# SCO5169 (ATP-binding protein), Streptomyces coelicolor [LAYVEIGESAPR2]

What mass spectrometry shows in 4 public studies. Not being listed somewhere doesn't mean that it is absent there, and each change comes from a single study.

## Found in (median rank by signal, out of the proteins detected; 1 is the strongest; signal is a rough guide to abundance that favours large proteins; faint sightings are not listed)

cultured cells: no. 500 of 1800 (4 studies, 310 to 860)

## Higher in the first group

strain 9H1B vs wild type [Streptomyces coelicolor colonies grown on SFM agar]: 1.5-fold (n=3)
atrA overexpression vs empty vector, both in scbA deletion strain, 27 h [Streptomyces coelicolor A3(2) scbA deletion strains grown on solid 79NG medium]: 1.9-fold (n=3)